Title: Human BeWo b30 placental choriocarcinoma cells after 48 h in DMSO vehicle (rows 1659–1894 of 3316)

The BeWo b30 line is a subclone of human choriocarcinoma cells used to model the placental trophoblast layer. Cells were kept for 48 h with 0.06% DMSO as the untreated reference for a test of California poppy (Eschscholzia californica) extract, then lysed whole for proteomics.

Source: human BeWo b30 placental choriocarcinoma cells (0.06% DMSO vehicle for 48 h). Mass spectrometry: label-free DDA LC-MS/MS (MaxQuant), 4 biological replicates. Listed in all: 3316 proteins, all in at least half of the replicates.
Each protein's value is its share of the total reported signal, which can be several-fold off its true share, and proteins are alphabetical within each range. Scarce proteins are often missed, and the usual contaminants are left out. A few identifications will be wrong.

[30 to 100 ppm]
AAK1 (AP2-associated protein kinase 1) [Q2M2I8]; AASDHPPT (L-aminoadipate-semialdehyde dehydrogenase-phosphopantetheinyl transferase) [Q9NRN7]; ADK (Adenosine kinase) [P55263]; ADPRS (ADP-ribosylhydrolase ARH3) [Q9NX46]; ARHGAP29 (Rho GTPase-activating protein 29) [Q52LW3]; BABAM1 (BRISC and BRCA1-A complex member 1) [Q9NWV8]; BNIP1 (Vesicle transport protein SEC20) [Q12981]; CCDC137 (Coiled-coil domain-containing protein 137) [Q6PK04]; CD55 (Complement decay-accelerating factor) [P08174]; CKAP2 (Cytoskeleton-associated protein 2) [Q8WWK9]; CREG1 (Protein CREG1) [O75629]; CRELD2 (Protein disulfide isomerase CRELD2) [Q6UXH1]; CTSL (Procathepsin L) [P07711].
CUSTOS (Protein CUSTOS) [Q96C57]; DARS1 (Aspartate--tRNA ligase, cytoplasmic) [P14868]; DDX42 (ATP-dependent RNA helicase DDX42) [Q86XP3]; DIABLO (Diablo IAP-binding mitochondrial protein) [Q9NR28]; DKC1 (H/ACA ribonucleoprotein complex subunit DKC1) [O60832]; DMAC2L (ATP synthase subunit s, mitochondrial) [Q99766]; DNAJB12 (DnaJ homolog subfamily B member 12) [Q9NXW2]; DNAJC21 (DnaJ homolog subfamily C member 21) [Q5F1R6]; DPF2 (Zinc finger protein ubi-d4) [Q92785]; DPF3 (Zinc finger protein DPF3) [Q92784]; EDC3 (Enhancer of mRNA-decapping protein 3) [Q96F86]; EIF2S1 (Eukaryotic translation initiation factor 2 subunit 1) [P05198]; EIF3A (Eukaryotic translation initiation factor 3 subunit A) [Q14152].
FDPS (Farnesyl pyrophosphate synthase) [P14324]; FKBP15 (FK506-binding protein 15) [Q5T1M5]; FNBP4 (Formin-binding protein 4) [Q8N3X1]; FOLR1 (Folate receptor alpha) [P15328]; GNG2 (Guanine nucleotide-binding protein G(I)/G(S)/G(O) subunit gamma-2) [P59768]; GOLM2 (Protein GOLM2) [Q6P4E1]; HADHB (Trifunctional enzyme subunit beta, mitochondrial) [P55084]; HSPB8 (Heat shock protein beta-8) [Q9UJY1]; ING5 (Inhibitor of growth protein 5) [Q8WYH8]; KIAA1143 (Uncharacterized protein KIAA1143) [Q96AT1]; KRI1 (Protein KRI1 homolog) [Q8N9T8]; LIMD1 (LIM domain-containing protein 1) [Q9UGP4]; LONP1 (Lon protease homolog, mitochondrial) [P36776].
LSM12 (Protein LSM12) [Q3MHD2]; LZIC (Protein LZIC) [Q8WZA0]; MAP4K4 (Mitogen-activated protein kinase kinase kinase kinase 4) [O95819]; MAX (Protein max) [P61244]; MED15 (Mediator of RNA polymerase II transcription subunit 15) [Q96RN5]; MED19 (Mediator of RNA polymerase II transcription subunit 19) [A0JLT2]; MED8 (Mediator of RNA polymerase II transcription subunit 8) [Q96G25]; MED9 (Mediator of RNA polymerase II transcription subunit 9) [Q9NWA0]; MOSPD2 (Motile sperm domain-containing protein 2) [Q8NHP6]; MRE11 (Double-strand break repair protein MRE11) [P49959]; MRPS25 (Small ribosomal subunit protein mS25) [P82663]; MYL9 (Myosin regulatory light polypeptide 9) [P24844]; NARS1 (Asparagine--tRNA ligase, cytoplasmic) [O43776].
NCBP3 (Nuclear cap-binding protein subunit 3) [Q53F19]; NDUFA2 (NADH dehydrogenase [ubiquinone] 1 alpha subcomplex subunit 2) [O43678]; NELFB (Negative elongation factor B) [Q8WX92]; NOL12 (Nucleolar protein 12) [Q9UGY1]; NOL7 (U3 small nucleolar RNA-associated protein NOL7) [Q9UMY1]; NQO2 [Y-FGCZCont00052]; NUDT4 (Diphosphoinositol polyphosphate phosphohydrolase 2) [Q9NZJ9]; NUP54 (Nucleoporin p54) [Q7Z3B4]; ORC2 (Origin recognition complex subunit 2) [Q13416]; PCF11 (Pre-mRNA cleavage complex 2 protein Pcf11) [O94913]; PCK2 (Phosphoenolpyruvate carboxykinase [GTP], mitochondrial) [Q16822]; PEF1 (Peflin) [Q9UBV8]; PINX1 (PIN2/TERF1-interacting telomerase inhibitor 1) [Q96BK5].
PIP4K2C (Phosphatidylinositol 5-phosphate 4-kinase type-2 gamma) [Q8TBX8]; PMPCA (Mitochondrial-processing peptidase subunit alpha) [Q10713]; POFUT1 (GDP-fucose protein O-fucosyltransferase 1) [Q9H488]; POLR2E (DNA-directed RNA polymerases I, II, and III subunit RPABC1) [P19388]; POLR2L (DNA-directed RNA polymerases I, II, and III subunit RPABC5) [P62875]; PPHLN1 (Periphilin-1) [Q8NEY8]; PPP1R10 (Serine/threonine-protein phosphatase 1 regulatory subunit 10) [Q96QC0]; PPP1R2 (Protein phosphatase inhibitor 2) [P41236]; PPP4R2 (Serine/threonine-protein phosphatase 4 regulatory subunit 2) [Q9NY27]; PPP6R1 (Serine/threonine-protein phosphatase 6 regulatory subunit 1) [Q9UPN7]; PRRC1 (Protein PRRC1) [Q96M27]; PSMD1 (26S proteasome non-ATPase regulatory subunit 1) [Q99460]; PSPH (Phosphoserine phosphatase) [P78330].
PTK7 (Inactive tyrosine-protein kinase 7) [Q13308]; PTPN11 (Tyrosine-protein phosphatase non-receptor type 11) [Q06124]; PWP2 (Periodic tryptophan protein 2 homolog) [Q15269]; RAB14 (Ras-related protein Rab-14) [P61106]; RABGGTB (Geranylgeranyl transferase type-2 subunit beta) [P53611]; RAC1 (Ras-related C3 botulinum toxin substrate 1) [P63000]; RAMAC (RNA guanine-N7 methyltransferase activating subunit) [Q9BTL3]; RAP1GDS1 (Rap1 GTPase-GDP dissociation stimulator 1) [P52306]; RBM33 (RNA-binding protein 33) [Q96EV2]; RBPMS (RNA-binding protein with multiple splicing) [Q93062]; RNF20 (E3 ubiquitin-protein ligase BRE1A) [Q5VTR2]; RPS2 (Small ribosomal subunit protein uS5) [P15880]; RREB1 (Ras-responsive element-binding protein 1) [Q92766].
RSL1D1 (Ribosomal L1 domain-containing protein 1) [O76021]; RSRC1 (Serine/Arginine-related protein 53) [Q96IZ7]; SEC16A (Protein transport protein Sec16A) [O15027]; SEC61G (Protein transport protein Sec61 subunit gamma) [P60059]; SEC63 (Translocation protein SEC63 homolog) [Q9UGP8]; SEMA4C (Semaphorin-4C) [Q9C0C4]; SGF29 (SAGA-associated factor 29) [Q96ES7]; SLC30A1 (Proton-coupled zinc antiporter SLC30A1) [Q9Y6M5]; SMAP1 (Stromal membrane-associated protein 1) [Q8IYB5]; SMC3 (Structural maintenance of chromosomes protein 3) [Q9UQE7]; SNX1 (Sorting nexin-1) [Q13596]; SOWAHC (Ankyrin repeat domain-containing protein SOWAHC) [Q53LP3]; SPEN (Msx2-interacting protein) [Q96T58].
SRCAP (Helicase SRCAP) [Q6ZRS2]; SSBP3 (Single-stranded DNA-binding protein 3) [Q9BWW4]; SSU72 (RNA polymerase II subunit A C-terminal domain phosphatase SSU72) [Q9NP77]; SUPT5H (Transcription elongation factor SPT5) [O00267]; TACC1 (Transforming acidic coiled-coil-containing protein 1) [O75410]; TARS1 (Threonine--tRNA ligase 1, cytoplasmic) [P26639]; TATDN1 (Deoxyribonuclease TATDN1) [Q6P1N9]; THUMPD1 (THUMP domain-containing protein 1) [Q9NXG2]; TIMM8A (Mitochondrial import inner membrane translocase subunit Tim8 A) [O60220]; TJAP1 (Tight junction-associated protein 1) [Q5JTD0]; UBA2 (SUMO-activating enzyme subunit 2) [Q9UBT2]; UBE2D3 (Ubiquitin-conjugating enzyme E2 D3) [P61077]; UQCRFS1 (Cytochrome b-c1 complex subunit Rieske, mitochondrial) [P47985].
UTRN (Utrophin) [P46939]; WDR33 (pre-mRNA 3' end processing protein WDR33) [Q9C0J8]; YME1L1 (ATP-dependent zinc metalloprotease YME1L1) [Q96TA2]; ZC3H8 (Zinc finger CCCH domain-containing protein 8) [Q8N5P1]; ZFPL1 (Zinc finger protein-like 1) [O95159]; ZNF519 (Zinc finger protein 519) [Q8TB69]; ZNF830 (Zinc finger protein 830) [Q96NB3].

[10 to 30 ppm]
ACAA2 (3-ketoacyl-CoA thiolase, mitochondrial) [P42765]; AKAP8L (A-kinase anchor protein 8-like) [Q9ULX6]; ALDH6A1 (Methylmalonate-semialdehyde/malonate-semialdehyde dehydrogenase [acylating], mitochondrial) [Q02252]; ARHGEF38 (Rho guanine nucleotide exchange factor 38) [Q9NXL2]; ATP5IF1 (ATPase inhibitor, mitochondrial) [Q9UII2]; BACC1 (BPTF-associated chromatin complex component 1) [Q8IXM2]; BET1 (BET1 homolog) [O15155]; BPGM (Bisphosphoglycerate mutase) [P07738]; C19orf25 (UPF0449 protein C19orf25) [Q9UFG5]; C9orf40 (Uncharacterized protein C9orf40) [Q8IXQ3]; CCDC97 (Coiled-coil domain-containing protein 97) [Q96F63].
CCP110 (Centriolar coiled-coil protein of 110 kDa) [O43303]; CEBPB (CCAAT/enhancer-binding protein beta) [P17676]; CETN3 (Centrin-3) [O15182]; CLTC (Clathrin heavy chain 1) [Q00610]; CMC1 (COX assembly mitochondrial protein homolog) [Q7Z7K0]; COA4 (Cytochrome c oxidase assembly factor 4 homolog, mitochondrial) [Q9NYJ1]; COL4A2 (Collagen alpha-2(IV) chain) [P08572]; CRTC3 (CREB-regulated transcription coactivator 3) [Q6UUV7]; CSNK2A1 (Casein kinase II subunit alpha) [P68400]; CTPS1 (CTP synthase 1) [P17812]; CTTNBP2NL (CTTNBP2 N-terminal-like protein) [Q9P2B4].
DCPS (m7GpppX diphosphatase) [Q96C86]; DNPEP (Aspartyl aminopeptidase) [Q9ULA0]; DRAP1 (Dr1-associated corepressor) [Q14919]; E2F4 (Transcription factor E2F4) [Q16254]; EGFR (Epidermal growth factor receptor) [P00533]; EXOSC4 (Exosome complex component RRP41) [Q9NPD3]; FAM177A1 (Protein FAM177A1) [Q8N128]; FCHO2 (F-BAR domain only protein 2) [Q0JRZ9]; FDXR (NADPH:adrenodoxin oxidoreductase, mitochondrial) [P22570]; FECH (Ferrochelatase, mitochondrial) [P22830]; GABPA (GA-binding protein alpha chain) [Q06546].
GABPB1 (GA-binding protein subunit beta-1) [Q06547]; GINS4 (DNA replication complex GINS protein SLD5) [Q9BRT9]; GOT2 (Aspartate aminotransferase, mitochondrial) [P00505]; GSS (Glutathione synthetase) [P48637]; GTF2B (Transcription initiation factor IIB) [Q00403]; GUK1 (Guanylate kinase) [Q16774]; HNRNPUL1 (Heterogeneous nuclear ribonucleoprotein U-like protein 1) [Q9BUJ2]; HOOK3 (Protein Hook homolog 3) [Q86VS8]; IRF3 (Interferon regulatory factor 3) [Q14653]; JAM3 (Junctional adhesion molecule C) [Q9BX67]; KDM3B (Lysine-specific demethylase 3B) [Q7LBC6].
KIF4A (Chromosome-associated kinesin KIF4A) [O95239]; LIMS1 (LIM and senescent cell antigen-like-containing domain protein 1) [P48059]; MAP1B (Microtubule-associated protein 1B) [P46821]; MAP1LC3B (Microtubule-associated protein 1 light chain 3 beta) [Q9GZQ8]; MCM6 (DNA replication licensing factor MCM6) [Q14566]; MEAF6 (Chromatin modification-related protein MEAF6) [Q9HAF1]; MED10 (Mediator of RNA polymerase II transcription subunit 10) [Q9BTT4]; MPHOSPH6 (M-phase phosphoprotein 6) [Q99547]; MRPL13 (Large ribosomal subunit protein uL13m) [Q9BYD1]; MRPL55 (Large ribosomal subunit protein mL55) [Q7Z7F7]; MTA2 (Metastasis-associated protein MTA2) [O94776].
NDUFB1 (NADH dehydrogenase [ubiquinone] 1 beta subcomplex subunit 1) [O75438]; NDUFB4 (NADH dehydrogenase [ubiquinone] 1 beta subcomplex subunit 4) [O95168]; NIT2 (Omega-amidase NIT2) [Q9NQR4]; NPC2 (NPC intracellular cholesterol transporter 2) [P61916]; NRBP1 (Nuclear receptor-binding protein) [Q9UHY1]; NSL1 (Kinetochore-associated protein NSL1 homolog) [Q96IY1]; NSMCE3 (Non-structural maintenance of chromosomes element 3 homolog) [Q96MG7]; PALS1 (Protein PALS1) [Q8N3R9]; PBK (Lymphokine-activated killer T-cell-originated protein kinase) [Q96KB5]; PCLAF (PCNA-associated factor) [Q15004]; PNP (Purine nucleoside phosphorylase) [P00491].
PPFIBP1 (Liprin-beta-1) [Q86W92]; PPP2R2A (Serine/threonine-protein phosphatase 2A 55 kDa regulatory subunit B alpha isoform) [P63151]; PRPF6 (Pre-mRNA-processing factor 6) [O94906]; PSMA2 (Proteasome subunit alpha type-2) [P25787]; PSTPIP2 (Proline-serine-threonine phosphatase-interacting protein 2) [Q9H939]; QRICH1 (Transcriptional regulator QRICH1) [Q2TAL8]; RBX1 (E3 ubiquitin-protein ligase RBX1) [P62877]; RNF113A (E3 ubiquitin-protein ligase RNF113A) [O15541]; RNF40 (E3 ubiquitin-protein ligase BRE1B) [O75150]; RNPEP (Aminopeptidase B) [Q9H4A4]; ROCK1 (Rho-associated protein kinase 1) [Q13464].
RPL27A (Large ribosomal subunit protein uL15) [P46776]; RPL7A (Large ribosomal subunit protein eL8) [P62424]; RPS11 (Small ribosomal subunit protein uS17) [P62280]; RPS13 (Small ribosomal subunit protein uS15) [P62277]; RRP36 (Ribosomal RNA processing protein 36 homolog) [Q96EU6]; RSF1 (Remodeling and spacing factor 1) [Q96T23]; S100A16 (Protein S100-A16) [Q96FQ6]; SAP130 (Histone deacetylase complex subunit SAP130) [Q9H0E3]; SEC23IP (SEC23-interacting protein) [Q9Y6Y8]; SELENOF (Selenoprotein F) [O60613]; SEPTIN8 (Septin-8) [Q92599].
SFXN1 (Sideroflexin-1) [Q9H9B4]; SLC5A6 (Sodium-dependent multivitamin transporter) [Q9Y289]; SMC2 (Structural maintenance of chromosomes protein 2) [O95347]; SMN1 (Survival motor neuron protein) [Q16637]; SNRPF (Small nuclear ribonucleoprotein F) [P62306]; SRP72 (Signal recognition particle subunit SRP72) [O76094]; SS18 (Protein SSXT) [Q15532]; SYF2 (Pre-mRNA-splicing factor SYF2) [O95926]; TAF9 (Transcription initiation factor TFIID subunit 9) [Q16594]; TCF20 (Transcription factor 20) [Q9UGU0]; TERF2IP (Telomeric repeat-binding factor 2-interacting protein 1) [Q9NYB0].
TMED2 (Transmembrane emp24 domain-containing protein 2) [Q15363]; TRAP1 (Heat shock protein 75 kDa, mitochondrial) [Q12931]; TSEN34 (tRNA-splicing endonuclease subunit Sen34) [Q9BSV6]; TSNAX (Translin-associated protein X) [Q99598]; UCK2 (Uridine-cytidine kinase 2) [Q9BZX2]; UPF3B (Regulator of nonsense transcripts 3B) [Q9BZI7]; UQCRC2 (Cytochrome b-c1 complex subunit 2, mitochondrial) [P22695]; USO1 (General vesicular transport factor p115) [O60763]; VPS25 (Vacuolar protein-sorting-associated protein 25) [Q9BRG1]; WDR55 (WD repeat-containing protein 55) [Q9H6Y2]; ZMYM3 (Zinc finger MYM-type protein 3) [Q14202].
ZNG1A (Zinc-regulated GTPase metalloprotein activator 1A) [Q9BRT8]; ZWINT (Outer kinetochore KNL1 complex subunit ZWINT) [O95229].